# Transgelin (TAGLN) in Cavia porcellus [A0A286XLN5]

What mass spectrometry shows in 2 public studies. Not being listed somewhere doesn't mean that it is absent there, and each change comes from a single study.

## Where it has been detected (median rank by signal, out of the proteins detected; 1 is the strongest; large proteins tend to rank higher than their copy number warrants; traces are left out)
choroid [no. 110 of 6700 (1 study)]
sclera [no. 370 of 6100 (1 study)]

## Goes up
aortic constriction plus isoproterenol heart failure vs sham control [left ventricle free wall of guinea pig hearts]: 1.4x (n=4)